Title: Amuc_1263 Probable nicotinate-nucleotide pyrophosphorylase [carboxylating] in Akkermansia muciniphila

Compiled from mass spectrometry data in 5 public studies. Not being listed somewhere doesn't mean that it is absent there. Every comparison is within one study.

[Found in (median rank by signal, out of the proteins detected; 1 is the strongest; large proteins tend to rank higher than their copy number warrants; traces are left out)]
  cultured cells; #450 of 710 (3 studies, 260 to 490)
  feces (Mus musculus with Bacteroides caecimuris with Akkermansia muciniphila); #2300 of 3900 (1 study)

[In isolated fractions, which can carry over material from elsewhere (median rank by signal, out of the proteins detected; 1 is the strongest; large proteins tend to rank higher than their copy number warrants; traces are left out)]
  cultured cells, EV-free supernatant; #270 of 1000 (1 study)

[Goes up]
  added Akkermansia muciniphila vs Bacteroides caecimuris alone, in control mice [feces of gnotobiotic mice colonized with Bacteroides caecimuris]: quantified only in wild type, +Akkermansia (n=6)

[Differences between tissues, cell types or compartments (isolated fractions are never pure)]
  extracellular vesicles vs EV-free supernatant [secreted fractions of Akkermansia muciniphila culture medium]: 13x lower (n=3)